Mus musculus Specc1 (Cytospin-B)

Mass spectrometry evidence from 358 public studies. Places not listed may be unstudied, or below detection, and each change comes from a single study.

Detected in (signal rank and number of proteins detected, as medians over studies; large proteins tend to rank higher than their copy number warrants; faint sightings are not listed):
hepatoma cells [no. 790 of 8600 (1 study)]
cortical astrocytes [no. 760 of 6500 (1 study)]
C2C12 cells [no. 1100 of 7200 (1 study)]
femur [no. 1200 of 6200 (1 study)]
ML-1 cells [no. 1200 of 7000 (1 study)]
iKras PDAC cells [no. 1100 of 5100 (1 study)]
osteoclasts [no. 890 of 3400 (1 study)]
KP-1 cells [no. 940 of 3600 (1 study)]
mesangial cells [no. 920 of 3500 (1 study)]
mast cells [no. 1300 of 6600 (1 study)]
lung fibroblasts [no. 1300 of 7100 (1 study)]
thalamus [no. 1600 of 8800 (1 study)]
colon epithelium (Mus musculus with Citrobacter rodentium) [no. 1300 of 6300 (1 study)]
prefrontal cortex [no. 1300 of 5600 (4 studies, 600 to 1800)]
microglia [no. 1400 of 6100 (8 studies, middle half 1100 to 1700)]
N9 microglia [no. 1400 of 6300 (1 study)]
colon epithelial cells [no. 1400 of 5800 (4 studies, 810 to 2000)]
aortic root [no. 900 of 2400 (1 study)]
pelvis [no. 1500 of 6100 (1 study)]
bone marrow [no. 1500 of 6200 (3 studies, 1400 to 2600)]
B16-F10 cells [no. 1700 of 7400 (1 study)]
cerebral cortex [no. 1600 of 6300 (11 studies, middle half 1300 to 2100)]
forebrain [no. 1800 of 7600 (1 study)]
glomeruli [no. 2100 of 9700 (1 study)]
NIH-3T3 cells [no. 1500 of 5300 (6 studies, 890 to 2000)]
podocytes [no. 1800 of 7400 (1 study)]
forearm bone [no. 1700 of 6400 (1 study)]
bone marrow-derived macrophages [no. 1600 of 5600 (10 studies, middle half 1200 to 1900)]
KPK cells [no. 1300 of 3700 (1 study)]
monocytic MDSCs [no. 970 of 1900 (1 study)]
kidney medullary cells [no. 1500 of 4200 (1 study)]
MH22a cells [no. 1800 of 6300 (1 study)]
blood progenitor cells [no. 2100 of 8300 (1 study)]
blood basophils [no. 1400 of 3700 (1 study)]
intestinal crypts [no. 1500 of 4100 (1 study)]
lung neutrophils [no. 1500 of 4000 (2 studies, 1300 to 1700)]
mIMCD-3 cells [no. 1700 of 5100 (2 studies, 1300 to 2200)]
E0771 cells [no. 1900 of 6000 (1 study)]
MEF cells [no. 1800 of 5100 (1 study)]
spinal cord stem cell cultures [no. 1800 of 4900 (1 study)]
liver sinusoidal endothelial cells [no. 2000 of 6500 (1 study)]
ventral tegmental area [no. 1400 of 3200 (1 study)]
olfactory bulb [no. 1800 of 5200 (2 studies, 1100 to 2500)]
BV-2 cells [no. 2000 of 6200 (3 studies, 2000 to 3300)]
cortical GFP-negative cells [no. 1600 of 3900 (2 studies, 1200 to 1900)]
embryonic fibroblasts [no. 2000 of 6400 (21 studies, middle half 1900 to 2700)]
cultured microglia [no. 2200 of 7000 (1 study)]
RIL-175 cells [no. 1100 of 1900 (1 study)]
thoracic aorta [no. 2300 of 7900 (1 study)]
tenocytes [no. 2100 of 6200 (1 study)]
pancreatic cancer cells [no. 2200 of 7100 (1 study)]
Hepa 1-6 cells [no. 2300 of 7800 (1 study)]
lung adenocarcinoma cells [no. 2000 of 5500 (1 study)]
embryo head [no. 2300 of 7400 (1 study)]
Pfa1 cells [no. 1700 of 4100 (1 study)]
hippocampal CA pyramidal cell layer [no. 1700 of 3800 (1 study)]
preosteoclasts [no. 2100 of 5600 (1 study)]
fibroblasts [no. 2200 of 6400 (2 studies, 1300 to 3200)]
immortalized bone marrow-derived macrophages [no. 1900 of 4800 (4 studies, 1200 to 2900)]
LM3 cells [no. 2100 of 5800 (1 study)]
RAW264.7 cells [no. 2000 of 5300 (3 studies, 1400 to 2200)]
small cell lung cancer cells [no. 2100 of 5700 (1 study)]
kidney glomerulus [no. 2600 of 8800 (1 study)]
muscle [no. 1700 of 3500 (1 study)]
Hoxb8-derived neutrophils [no. 1800 of 3900 (1 study)]
LLC cells [no. 2100 of 5500 (1 study)]
Pfa1 embryonic fibroblasts [no. 1500 of 2800 (1 study)]
hippocampus [no. 1900 of 4500 (29 studies, middle half 1700 to 2300)]
CLU177 cells [no. 1900 of 4100 (1 study)]
bone marrow-derived macrophages (Mus musculus with Mycobacterium avium) [no. 1300 of 2100 (1 study)]
B16 cells [no. 2200 of 5600 (1 study)]
cortical neurons [no. 2400 of 7000 (2 studies, 2200 to 2700)]
spinal cord [no. 2100 of 5300 (2 studies)]
striatum [no. 2200 of 5700 (7 studies, 770 to 2600)]
NSC-34 cells [no. 2300 of 6300 (1 study)]
bone marrow neutrophils [no. 1900 of 4000 (3 studies, 980 to 2000)]
BMA3.1A7 cells [no. 2200 of 5500 (1 study)]
astrocytes [no. 2500 of 6800 (2 studies, 2200 to 2800)]
brain [no. 2300 of 5800 (32 studies, middle half 1400 to 2800)]
cardiac endothelial cells [no. 1400 of 2100 (1 study)]
macrophages [no. 2300 of 5500 (2 studies, 770 to 3800)]
inhibitory forebrain neurons [no. 1900 of 3800 (1 study)]
AML12 cells [no. 2000 of 4100 (3 studies, 1700 to 2200)]
J774A.1 cells [no. 2400 of 5900 (1 study)]
reticulocytes [no. 1500 of 2500 (1 study)]
C2C12 myotubes [no. 1900 of 3800 (3 studies, 1600 to 3300)]
Hoxb8-derived macrophages [no. 2300 of 5100 (2 studies, 1300 to 3300)]
dentate gyrus [no. 2000 of 3800 (2 studies, 1600 to 2300)]
lung tumor [no. 2400 of 5500 (1 study)]
dentate gyrus granule cell layer [no. 1900 of 3700 (1 study)]
induced regulatory T cells [no. 2000 of 3800 (1 study)]
skin fibroblasts [no. 2300 of 5400 (1 study)]
immortalized macrophages [no. 1900 of 3400 (2 studies, 950 to 2800)]
spinal cord macrophages [no. 3000 of 8400 (1 study)]
primary neurons [no. 3100 of 9200 (1 study)]
colon [no. 2900 of 8200 (4 studies, 1400 to 5000)]
GT1-7 cells [no. 2100 of 4200 (1 study)]
IMG microglial cells [no. 2900 of 7700 (2 studies, 2400 to 3300)]
nucleus accumbens [no. 2400 of 5400 (1 study)]
bone marrow monocytes [no. 2100 of 4100 (1 study)]
hypothalamus [no. 2700 of 6300 (5 studies, 1700 to 3200)]
intestine [no. 2900 of 7600 (3 studies, 2100 to 3900)]
frontal cortex [no. 2500 of 5400 (2 studies, 2200 to 2800)]
glomerulus [no. 2500 of 5100 (4 studies, 2400 to 2900)]
spleen [no. 2900 of 7000 (8 studies, middle half 2000 to 3300)]
lung [no. 2600 of 5800 (15 studies, middle half 1600 to 3200)]
cultured hippocampal neurons [no. 2300 of 4400 (1 study)]
AML cells [no. 2600 of 5600 (1 study)]
retina [no. 3100 of 7300 (3 studies, 3000 to 4600)]
spinal cord neural stem cells [no. 2600 of 5400 (1 study)]
epididymal white adipose tissue [no. 2700 of 5500 (2 studies, 2100 to 3300)]
aorta [no. 2300 of 4000 (4 studies, 1300 to 2400)]
glomerular endothelial cells [no. 2400 of 4000 (1 study)]
neural stem cells [no. 3000 of 6500 (2 studies, 1700 to 4400)]
synovial fluid cells [no. 2100 of 3100 (1 study)]
cortico-hippocampal neurons [no. 2400 of 4000 (1 study)]
embryonic cerebral cortex [no. 3000 of 6200 (2 studies)]
calvaria [no. 2600 of 4600 (1 study)]
cortex [no. 2500 of 4200 (1 study)]
cerebellum [no. 3100 of 6300 (6 studies, 2200 to 4200)]
liver [no. 3100 of 6300 (8 studies, middle half 2900 to 3900)]
sciatic nerve [no. 3200 of 6700 (4 studies, 3000 to 4200)]
gonadal white adipocytes [no. 3400 of 7600 (1 study)]
hepatocytes [no. 3400 of 7100 (2 studies, 2400 to 4300)]
pericytes [no. 2800 of 5000 (1 study)]
blood myeloid cells [no. 3100 of 6000 (1 study)]
kidney [no. 3300 of 6700 (9 studies, middle half 2100 to 3800)]
brain endothelial cells [no. 3300 of 6400 (2 studies, 1500 to 5000)]
circle of Willis [no. 2600 of 4000 (1 study)]
testis [no. 3800 of 8600 (3 studies, 3600 to 5900)]
bone marrow inflammatory monocytes [no. 3500 of 6700 (1 study)]
cecum [no. 2800 of 4200 (1 study)]
hippocampal neurons [no. 3700 of 7300 (2 studies, 3300 to 4000)]
bEnd.3 cells [no. 3100 of 5300 (2 studies, 2700 to 3500)]
leukemia stem cells [no. 3400 of 6100 (2 studies, 1400 to 5300)]
large intestine [no. 3700 of 7300 (1 study)]
alveolar macrophages [no. 2700 of 4000 (1 study)]
diaphragm [no. 3400 of 6100 (1 study)]
dorsal root ganglion [no. 3800 of 7600 (2 studies, 2500 to 5100)]
midbrain [no. 3100 of 5100 (1 study)]
distal colon [no. 3500 of 6000 (1 study)]
visceral adipose tissue [no. 4300 of 8700 (1 study)]
small intestine [no. 3600 of 6000 (2 studies)]
intestinal epithelial cells [no. 4000 of 7300 (1 study)]
peritoneal mast cells [no. 3200 of 4700 (1 study)]
neural retina [no. 3400 of 5300 (1 study)]
neocortex [no. 3400 of 5100 (1 study)]
small intestine epithelium [no. 3300 of 4900 (1 study)]
proximal colon [no. 3700 of 5900 (1 study)]
cardiac outflow tract [no. 3800 of 6200 (1 study)]
spermatogonia [no. 3700 of 5900 (2 studies, 2400 to 5000)]
CD8+ T cells [no. 4200 of 7700 (4 studies, 4000 to 5000)]
Ba/F3 cells [no. 3700 of 5700 (1 study)]
CGR8 cells [no. 3800 of 6000 (1 study)]
heart [no. 3800 of 5900 (3 studies, 2100 to 4400)]
ileum [no. 3900 of 6100 (1 study)]
B cells [no. 4400 of 7500 (1 study)]
subcutaneous adipose tissue [no. 4700 of 8700 (1 study)]
hippocampal graft (Homo sapiens with Mus musculus) [no. 4500 of 7600 (1 study)]
stomach [no. 4400 of 7100 (1 study)]
spermatocytes [no. 4400 of 7000 (1 study)]
cytotoxic T cells [no. 4400 of 6600 (1 study)]
ovary [no. 4900 of 7900 (1 study)]
posterior presomitic mesoderm [no. 5000 of 7800 (1 study)]
neuroblastoma tumor [no. 5200 of 8200 (2 studies, 4400 to 6000)]
MIN6 cells [no. 5200 of 8300 (1 study)]
somites [no. 5300 of 7800 (1 study)]

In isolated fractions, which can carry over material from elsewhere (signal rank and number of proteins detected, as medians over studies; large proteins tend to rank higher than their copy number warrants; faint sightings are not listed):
RAW264.7 cells, phagosomes [no. 67 of 2800 (1 study)]
C2C12 cells, nucleus [no. 200 of 5800 (1 study)]
E0771 LM2 cells, plasma membrane [no. 460 of 3300 (1 study)]
bone marrow-derived macrophages, phagosomes [no. 370 of 2100 (1 study)]
spinal cord, insoluble fraction [no. 600 of 3800 (1 study)]
hippocampus, synaptosomes [no. 1000 of 6400 (2 studies, 720 to 1400)]
hippocampus, cytosol [no. 1200 of 7800 (1 study)]
brain, membranes [no. 900 of 4300 (2 studies, 770 to 1000)]
iKras PDAC cells, RNA-bound proteins (OOPS interface) [no. 650 of 2200 (1 study)]
cerebral cortex, synaptosomes [no. 1200 of 6400 (2 studies, 880 to 1500)]
cerebral cortex, cytosol [no. 1400 of 8200 (1 study)]
hepatic stellate cells, membranes [no. 940 of 3900 (1 study)]
MH-S cells, extracellular vesicles [no. 1000 of 4300 (1 study)]
cerebral cortex, synaptoneurosomes [no. 1500 of 8600 (1 study)]
GT1-7 cells, mitochondria [no. 960 of 3400 (1 study)]
brain microvessels, microvascular fragments [no. 1800 of 9100 (1 study)]
C2C12 cells, cytoplasm [no. 1800 of 6900 (1 study)]
bone marrow, cytoplasm [no. 1900 of 8000 (1 study)]
lung, nuclear extract [no. 2000 of 7400 (1 study)]
small intestinal epithelial cells, membranes [no. 1900 of 6400 (1 study)]
striatum, synaptosomes [no. 2100 of 7800 (1 study)]

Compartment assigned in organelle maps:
plasma membrane (UniProt gives nucleus and membrane) [cortical neurons, E14TG2a cells]

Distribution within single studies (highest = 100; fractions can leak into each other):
mesangial cells 100, glomerular endothelial cells 16
brain 100, kidney 21, liver 21
microglia 100, cultured microglia 46, BV-2 cells 21
brain 100, kidney 43, liver 27
brain 100, bone marrow 85, spleen 82, lung 71, down to liver 26
sciatic nerve 100, dorsal spinal cord 80, dorsal root ganglion 23
fractions of neural stem cells: nucleus 100, whole 50, cytosol 18

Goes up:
Fa2h knockout vs wild type, at 13 months of age — myelin purified from brains of mice — 1.3× (n=3)
4 weeks vs 1 week of age — brain of C57BL/6J mice — 2.2× (n=9)
C. rodentium-attached vs non-attached cells, wild-type infection at 6 dpi — EpCAM+ colonic epithelial cells sorted from distal colon of C57BL/6 mice — 1.4× (n=3)
medium from Atg7 knockout adipocytes vs medium from wild type adipocytes, both on high-fat diet — medium conditioned for 24 h by gonadal white adipose tissue adipocytes from high-fat-diet-fed mice — 1.8× (n=4)
Lrrc58 siRNA B vs scramble siRNA — primary hepatocytes isolated from mouse liver, cultured — 1.3× (n=5)
day 4 neutrophils vs day 0 progenitors, control cells — neutrophils differentiated from mouse Hoxb8 cells for 4 days vs mouse Hoxb8 cell-derived progenitors, before differentiation — 3.2× (n=3)
high-fat diet-induced obesity vs chow-fed control — inguinal white adipose tissue of adult male C57BL/6J mice — 2.1× (n=5)
Slc33a1 knockout with empty vector vs Slc33a1 cDNA add-back — Slc33a1 knockout KPK mouse lung cancer cells — 1.3× (n=3)
CCl4 vs olive oil control — liver of male C57BL/6 mice — 1.5× (n=3)
hepatocyte Tsc1 knockout with RagA GTP vs wild type — livers of adult female mice after 24 h fasting — 1.4× (n=4)
high-fat diet vs normal chow diet — liver of mice — 1.7× (n=8)
450 mOsm/l medium vs 350 mOsm/l control, both at 37 °C — quiescent primary lung fibroblasts from mice, grown to confluence in culture — 1.5× (n=2)
lorlatinib vs DMSO — mouse lung tumor-derived cells expressing Eml4-Alk variant 3 — 2.9× (n=4)
24 h 2D culture of primary hepatocytes vs whole liver — primary hepatocytes isolated from liver of adult male C57BL/6NTac mice and 2D-cultured vs liver of adult male C57BL/6NTac mice — 2.6× (n=8)
Pkp2 conditional knockout vs control — right ventricle of mice — 1.5× (n=5)
round spermatids vs late diplotene spermatocytes — sorted male germ cells from mouse testis — 2.9× (n=3)

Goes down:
FOXO inhibitor vs none, both under mTOR inhibitor for 5 days — single pre-implantation mouse embryos — 1.7× (n=4)
Pex2 knockout vs control — brainstem of 10-day-old mice — 1.5× (n=5)
DSS colitis day 10 vs healthy — decellularized extracellular matrix of colon from mice — 4.8× (n=5)
2i + LIF medium vs serum + LIF medium — 46C mouse embryonic stem cells — 1.9× (n=2)
catalytic-mutant LSD1 (A540E/K662A) rescue vs Lsd1 knockout — mouse CCE embryonic stem cells — 1.7× (n=4)
96 h vs 0 h — mouse embryonic stem cell-derived gastruloids — 1.6× (n=3)
LPS (6 h) vs untreated, in MARCKS knockout cells — immortalized mouse macrophages with CRISPR MARCKS knockout — 1.6× (n=3)
LPS (24 h) vs untreated, in MARCKS knockout cells — immortalized mouse macrophages with CRISPR MARCKS knockout — 1.8× (n=3)
NPLC0393 vs no NPLC0393, both with CCl4 — liver of male C57BL/6 mice — 1.4× (n=3)
Ndufs4 knockout vs non-targeting control — allograft tumors of mouse melanoma cells grown in C57BL/6 mice — 1.9× (n=4)
IFN-γ activation vs resting — phagosomes isolated from RAW264.7 mouse macrophages — 2.5× (n=3)
zygotene vs leptotene spermatocytes — sorted male germ cells from mouse testis — 1.7× (n=3)
early diplotene vs late pachytene spermatocytes — sorted male germ cells from mouse testis — 1.5× (n=3)
4 weeks vs 1 week of age — spleen of C57BL/6J mice — 2.1× (n=10)

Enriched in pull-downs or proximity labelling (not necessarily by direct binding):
astrocyte TurboID pull-down vs tdTomato control pull-down, both PBS-injected — streptavidin pull-downs of biotinylated proteins from cortex of adult mice with astrocyte-specific AAV expression — 2.4× (n=3)
astrocyte TurboID pull-down vs tdTomato control pull-down, both LPS-injected — streptavidin pull-downs of biotinylated proteins from cortex of adult mice with astrocyte-specific AAV expression — 3.6× (n=3)
anti-GR pull-down vs IgG pull-down, in wild-type cells — anti-GR ChIP pull-downs from mouse embryonic fibroblasts — quantified only in wild-type GR (n=3)
hydroxylamine-treated vs no-hydroxylamine control, untreated cells — acyl-biotin exchange pull-downs from immortalized mouse bone marrow-derived macrophages — 3.7× (n=3)
APEX2 labeling vs APEX2-negative control — streptavidin pull-downs from ventral midbrain of adult mice with APEX2 expressed in dopaminergic neurons — quantified only in VM APEX2 (n=4)

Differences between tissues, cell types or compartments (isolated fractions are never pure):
isolated brain endothelial cells vs full brain tissue — Mus musculus — 2.2× lower (n=4)
cerebellum vs hippocampus, males — Mus musculus synaptic membranes — 3.1× higher (n=4)
distal vs proximal colon epithelium — Mus musculus — 2.2× lower (n=4)
dorsal spinal cord vs dorsal root ganglia — Mus musculus — 3.2× higher (n=6)
kidney vs brain — Mus musculus — 4.8× lower (n=2)
kidney vs brain — Mus musculus — 2.4× lower (n=2)
kidney vs liver, ZT4 — Mus musculus nuclear extract — 4× higher (n=3)
kidney vs liver, ZT7 — Mus musculus nuclear extract — 5.9× higher (n=3)
kidney vs liver, ZT10 — Mus musculus nuclear extract — 3.4× higher (n=3)
liver vs brain — Mus musculus — 4.8× lower (n=2)
liver vs brain — Mus musculus — 3.8× lower (n=2)
lung vs liver, ZT7 — Mus musculus nuclear extract — 8.3× higher (n=3)
lung vs liver, ZT10 — Mus musculus nuclear extract — 13× higher (n=3)
mesangial cells vs endothelial cells — Mus musculus — 5.8× higher (n=5)
nucleus vs whole cell input — mouse neural stem cells — 2× higher (n=4)
nucleus vs cytosol — mouse neural stem cells — 5.1× higher (n=4)

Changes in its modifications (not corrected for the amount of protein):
S111 phosphorylation (Q5SXY1): day 3 vs day 1 after plating, Erk1 R84H — mouse NIH3T3 cell clones stably expressing human Erk1 — 7.6× lower (n=3)
S111 phosphorylation (Q5SXY1): BVD-523 vs no inhibitor, Erk1 R84S, day 3 — mouse NIH3T3 cell clones stably expressing human Erk1 — 4.3× lower (n=3)
S111 phosphorylation (Q5SXY1): Fgfr2 lacking exon 18 fused to Bicc1 vs full-length Fgfr2 fused to Bicc1 — mouse NMuMG mammary epithelial cells stably expressing the indicated construct — 2× lower (n=3)
S133 phosphorylation (Q5SXY1): insulin stimulation vs no insulin, both untreated — 3T3-L1 adipocytes differentiated in culture from fibroblasts — 1.8× higher (n=4)
S133 phosphorylation (Q5SXY1): TNF vs untreated, both insulin-stimulated — mouse 3T3-L1 adipocytes differentiated in culture — 2.1× higher (n=4)
S133 phosphorylation (Q5SXY1): Fgfr2 lacking exon 18 overexpression vs GFP — mouse NMuMG mammary epithelial cells stably expressing the indicated construct — 1.5× higher (n=4)
S311 phosphorylation (Q5SXY1): Fgfr2 lacking exon 18 vs full-length Fgfr2 — mouse NMuMG mammary epithelial cells stably expressing the indicated construct — 1.6× lower (n=4)
S314 phosphorylation (Q5SXY1): pilocarpine-induced status epilepticus vs mock treatment, both 4 h after, diazepam given to both — hippocampus of adult male C57BL/6N mice — 1.4× higher (n=4)
S322+S324 phosphorylation (Q5SXY1): TrkC D240A;D242A knock-in vs wild type — cortex of 4-6 week-old mice — 1.6× lower (n=4)
S324 phosphorylation (Q5SXY1): TrkC D240A;D242A knock-in vs wild type — cortex of 4-6 week-old mice — 1.5× lower (n=4)
S328 phosphorylation (Q5SXY1): pilocarpine-induced status epilepticus vs mock treatment, both 24 h after, diazepam given to both — hippocampus of adult male C57BL/6N mice — 1.3× higher (n=4)
S355 phosphorylation (Q5SXY1): JAK2 V617F vs wild-type JAK2, both untreated — mouse Ba/F3 pro-B cells expressing JAK2 — 2.2× higher (n=4)
S355 phosphorylation (Q5SXY1): Ybx1 shRNA knockdown vs non-targeting shRNA — mouse Ba/F3 pro-B cells expressing JAK2 V617F — 1.6× higher (n=4)
S355 phosphorylation (Q5SXY1): 450 mOsm/l medium vs 350 mOsm/l control, both at 37 °C — quiescent primary lung fibroblasts from mice, grown to confluence in culture — 1.3× higher (n=2)
S368 phosphorylation (Q5SXY1): insulin (100 nM, 10 min) vs no insulin, in control cells — mouse 3T3-L1 adipocytes differentiated in culture — 6.5× higher (n=6)
S424 phosphorylation (Q5SXY1): day 3 vs day 1 after plating, wild-type Erk1 — mouse NIH3T3 cell clones stably expressing human Erk1 — 4.6× lower (n=3)
S424 phosphorylation (Q5SXY1): day 3 vs day 1 after plating, Erk1 R84H — mouse NIH3T3 cell clones stably expressing human Erk1 — 3.3× lower (n=3)
S436 phosphorylation (Q5SXY1): HBSS starvation (1 h) vs fed DMEM, in ULK1-re-expressing cells — ULK1/ULK2 double knockout mouse embryonic fibroblasts — 2× higher (n=5)
S436 phosphorylation (Q5SXY1): human ULK1 re-expression vs vector control, both starved in HBSS — ULK1/ULK2 double knockout mouse embryonic fibroblasts — 13× higher (n=5)
S55 phosphorylation (Q5SXY1): 450 mOsm/l medium vs 350 mOsm/l control, both at 37 °C — quiescent primary lung fibroblasts from mice, grown to confluence in culture — 1.4× higher (n=2)
S55 phosphorylation (Q5SXY1): BVD-523 vs no inhibitor, wild-type Erk1, day 3 — mouse NIH3T3 cell clones stably expressing human Erk1 — 4.7× lower (n=3)
S810 phosphorylation (Q5SXY1): 450 mOsm/l medium vs 350 mOsm/l control, both at 37 °C — quiescent primary lung fibroblasts from mice, grown to confluence in culture — 1.3× higher (n=2)
S847 phosphorylation (Q5SXY1): insulin (100 nM, 10 min) vs no insulin, in control cells — mouse 3T3-L1 adipocytes differentiated in culture — 2.2× higher (n=6)
S847 phosphorylation (Q5SXY1): insulin (100 nM, 10 min) vs no insulin, in dexamethasone-treated cells — mouse 3T3-L1 adipocytes differentiated in culture — 4× higher (n=4)
S847 phosphorylation (Q5SXY1): insulin (100 nM, 10 min) vs no insulin, in MPQ-treated cells — mouse 3T3-L1 adipocytes differentiated in culture — 2.3× higher (n=4)
S847 phosphorylation (Q5SXY1): insulin (100 nM, 10 min) vs no insulin, in antimycin A-treated cells — mouse 3T3-L1 adipocytes differentiated in culture — 1.6× higher (n=4); this study has 3 more such comparisons
S847 phosphorylation (Q5SXY1): day 3 vs day 1 after plating, wild-type Erk1 — mouse NIH3T3 cell clones stably expressing human Erk1 — 2.8× lower (n=3)
S847 phosphorylation (Q5SXY1): day 3 vs day 1 after plating, Erk1 R84H — mouse NIH3T3 cell clones stably expressing human Erk1 — 3.9× lower (n=3)
S847 phosphorylation (Q5SXY1): day 3 vs day 1 after plating, Erk1 R84S — mouse NIH3T3 cell clones stably expressing human Erk1 — 2.5× lower (n=3)
S847 phosphorylation (Q5SXY1): BVD-523 vs no inhibitor, Erk1 R84S, day 3 — mouse NIH3T3 cell clones stably expressing human Erk1 — 3.1× lower (n=3)
S847 phosphorylation (Q5SXY1): Fgfr2 lacking exon 18 overexpression vs GFP — mouse NMuMG mammary epithelial cells stably expressing the indicated construct — 2× higher (n=4)
S847 phosphorylation (Q5SXY1): Fgfr2 lacking exon 18 vs full-length Fgfr2 — mouse NMuMG mammary epithelial cells stably expressing the indicated construct — 1.5× higher (n=4)
S914 phosphorylation (Q5SXY1): 450 mOsm/l medium vs 350 mOsm/l control, both at 37 °C — quiescent primary lung fibroblasts from mice, grown to confluence in culture — 1.6× higher (n=2)
S914 phosphorylation (Q5SXY1): BVD-523 vs no inhibitor, Erk1 R84S, day 3 — mouse NIH3T3 cell clones stably expressing human Erk1 — 10× lower (n=3)
S935 phosphorylation (Q5SXY1): HBSS starvation (1 h) vs fed DMEM, in ULK1-re-expressing cells — ULK1/ULK2 double knockout mouse embryonic fibroblasts — 2.7× higher (n=5)
T357 phosphorylation (Q5SXY1): insulin (100 nM, 10 min) vs no insulin, in TNF-treated cells — mouse 3T3-L1 adipocytes differentiated in culture — 4.9× higher (n=4)
T357 phosphorylation (Q5SXY1): TNF vs untreated, both unstimulated — mouse 3T3-L1 adipocytes differentiated in culture — 3.1× lower (n=4)
T357 and/or S359 phosphorylation (Q5SXY1): 450 mOsm/l medium vs 350 mOsm/l control, both at 37 °C — quiescent primary lung fibroblasts from mice, grown to confluence in culture — 1.4× higher (n=2)
Y871 phosphotyrosine (Q5SXY1): Fgfr2 lacking exon 18 vs full-length Fgfr2 — mouse NMuMG mammary epithelial cells stably expressing the indicated construct — 2.2× higher (n=3)